Title: Rattus norvegicus Thioredoxin reductase 1, cytoplasmic (Txnrd1) [O89049]

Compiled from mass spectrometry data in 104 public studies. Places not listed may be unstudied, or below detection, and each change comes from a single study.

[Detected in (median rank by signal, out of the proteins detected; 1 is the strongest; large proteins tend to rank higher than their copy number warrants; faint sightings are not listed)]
intestinal fluid; rank 100 of 480 (1 study)
NR8383 cells; rank 340 of 3700 (2 studies, 320 to 350)
INS-1E cells; rank 460 of 6300 (2 studies, 430 to 500)
heart primordium; rank 530 of 7200 (1 study)
PC12 cells; rank 370 of 3600 (3 studies, 270 to 1400)
INS-1 832/13 cells; rank 390 of 3200 (1 study)
neurointermediate lobe of pituitary; rank 600 of 7400 (2 studies, 580 to 620)
trigeminal ganglion; rank 510 of 4800 (1 study)
primitive heart tube; rank 670 of 7100 (1 study)
NR8383 macrophages; rank 300 of 1300 (1 study)
INS-1 cells; rank 670 of 5000 (1 study)
kidney; rank 600 of 4000 (6 studies, 510 to 820)
left atrium; rank 710 of 5600 (1 study)
oligodendrocyte precursor cells; rank 580 of 3400 (1 study)
ependymal cells; rank 340 of 1100 (1 study)
cerebellar white matter; rank 700 of 4900 (1 study)
cardiomyocyte-neuron co-culture; rank 510 of 2500 (1 study)
RCS cells; rank 600 of 3400 (1 study)
kidney tubules; rank 820 of 5900 (1 study)
right atrium; rank 820 of 5700 (1 study)
spermatids; rank 740 of 4200 (1 study)
astrocytes; rank 690 of 3700 (1 study)
cultured neuronal cells; rank 900 of 6300 (1 study)
frontal cortex; rank 880 of 5800 (2 studies, 860 to 900)
lung; rank 840 of 5100 (3 studies, 780 to 1100)
spermatocytes; rank 810 of 4300 (1 study)
cardiomyocytes; rank 730 of 3500 (4 studies, 550 to 1400)
left ventricle; rank 920 of 5400 (1 study)
liver; rank 700 of 3000 (14 studies, middle half 620 to 810)
cerebellum molecular layer; rank 920 of 5100 (1 study)
bronchoalveolar lavage fluid; rank 420 of 1100 (1 study)
lateral septum; rank 820 of 3800 (1 study)
cardiac fibroblasts; rank 720 of 2800 (1 study)
ovary; rank 690 of 2400 (1 study)
primary hepatocytes; rank 670 of 2200 (1 study)
C6 cells; rank 490 of 1100 (2 studies, 290 to 680)
visual cortex; rank 660 of 1900 (1 study)
right ventricle; rank 1100 of 5300 (1 study)
spinal cord; rank 1200 of 5500 (4 studies, 900 to 2500)
colon; rank 690 of 1800 (1 study)
Sertoli cells; rank 1100 of 4400 (1 study)
thymus; rank 1000 of 3800 (1 study)
cortical neurons; rank 940 of 3300 (2 studies, 900 to 990)
cerebrospinal fluid; rank 520 of 990 (1 study)
hippocampus; rank 1100 of 4600 (8 studies, middle half 950 to 1500)
spleen; rank 940 of 2600 (1 study)
muscle; rank 730 of 1400 (1 study)
prostate; rank 1200 of 3900 (1 study)
heart; rank 1100 of 3200 (10 studies, middle half 980 to 1300)
glomerulus; rank 1600 of 6200 (1 study)
plantaris muscle; rank 690 of 1100 (1 study)
medial amygdala; rank 1400 of 4500 (1 study)
heart left ventricle; rank 1200 of 3300 (4 studies, 1100 to 1500)
urine; rank 920 of 1900 (1 study)
neocortex; rank 1300 of 3300 (1 study)
testis; rank 1200 of 3000 (4 studies, 1000 to 1700)
brain; rank 1200 of 3100 (8 studies, middle half 1100 to 1600)
spinal dorsal horn; rank 1000 of 1700 (1 study)
skeletal muscle; rank 1200 of 2600 (2 studies, 1000 to 1400)
heart ventricle; rank 1200 of 2100 (1 study)
bone marrow mesenchymal stromal cells; rank 2200 of 7300 (1 study)
nucleus accumbens; rank 2000 of 5900 (2 studies, 1500 to 2500)
medial prefrontal cortex; rank 1900 of 4500 (1 study)
cochlea; rank 1400 of 2000 (1 study)
submandibular gland; rank 2100 of 4700 (1 study)
atrial cardiomyocytes; rank 2800 of 4400 (1 study)

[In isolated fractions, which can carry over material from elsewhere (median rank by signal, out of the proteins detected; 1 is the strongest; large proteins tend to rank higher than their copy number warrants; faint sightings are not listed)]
INS-1E cells, cytoplasm; rank 120 of 6800 (1 study)
neonatal ventricular myocytes, culture medium; rank 100 of 620 (1 study)
NR8383 cells, culture medium; rank 110 of 450 (1 study)
juxtamedullary renal cortex, depleted of abundant proteins; rank 190 of 1500 (1 study)
outer renal cortex, depleted of abundant proteins; rank 200 of 1500 (1 study)
PC12 cells, culture medium; rank 250 of 1900 (1 study)
NR8383 macrophages, culture medium; rank 150 of 540 (1 study)
prefrontal cortex, cytosol; rank 280 of 1200 (2 studies)
cultured neuronal cells, culture medium; rank 500 of 2900 (1 study)
frontal cortex, synaptosomes; rank 1200 of 6700 (1 study)
hippocampus, synaptoneurosomes; rank 1100 of 3800 (1 study)
L6 myoblasts, membranes; rank 1700 of 6200 (1 study)

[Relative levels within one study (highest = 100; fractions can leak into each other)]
kidney 100, liver 85, lung 41, brain 34, down to skeletal muscle 23
kidney 100, lung 37, testis 31, skeletal muscle 24
microvascular fragment spheroids 100, angiotumoroids 99, tumor cell spheroids 48
fractions of INS-1E cells: cytoplasm 100, whole 20, membranes 1, nucleus 1

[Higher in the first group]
angiotumoroid (tumor cells plus microvascular fragments) vs tumor cell spheroid, in angiotumoroids of primary rat breast tumor cells co-cultured with adipose-derived microvascular fragments in low-attachment culture vs spheroids of primary rat breast tumor cells grown in low-attachment culture: 1.9× (n=4)
ATG5 knockout vs wild type, in rat PC12 cells (total cell lysate): 1.8× (n=3)

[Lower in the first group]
bile acid diet (1% w/w, 10 days) vs control diet, in colonic epithelial cells isolated from male Wistar Munich rats: 1.4× (n=5)
3 days of differentiation vs undifferentiated myoblasts, in membrane-enriched fraction of rat L6 myoblast cell line differentiated into myotubes: 1.4× (n=3)
7-day myotubes vs undifferentiated myoblasts, in membrane-enriched fraction of rat L6 myoblast cell line differentiated into myotubes: 1.4× (n=3)
Tbx18 transduction vs GFP transduction, in neonatal rat ventricular myocytes in culture: 1.3× (n=5)

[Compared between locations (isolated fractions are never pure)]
brain vs liver, in Rattus norvegicus: 1.6× lower (n=3)
C6 glioma cells vs astrocytes, in Rattus norvegicus: 3.7× higher (n=11)
cytoplasm vs total lysate, in Rattus norvegicus INS-1E cells: 3.8× higher (n=3)
membrane fraction vs total lysate, in Rattus norvegicus INS-1E cells: 20× lower (n=3)
nucleus vs total lysate, in Rattus norvegicus INS-1E cells: 36× lower (n=3)
kidney vs lung, in Rattus norvegicus: 2.7× higher (n=8, technical repeats)
tubules vs glomeruli, after ex vivo perifusion, in Rattus norvegicus: 3.5× higher (n=3)
liver vs brain, in Rattus norvegicus: 2.3× higher (n=8, technical repeats)
lung vs kidney, in Rattus norvegicus: 2.8× lower (n=4)
leg muscle vs kidney, in Rattus norvegicus: 3.8× lower (n=4)
testis vs liver, both fresh frozen, in Rattus norvegicus: 1.7× lower (n=4)
testis vs kidney, in Rattus norvegicus: 3.1× lower (n=4)
testis vs liver, in Rattus norvegicus: 1.8× lower (n=3)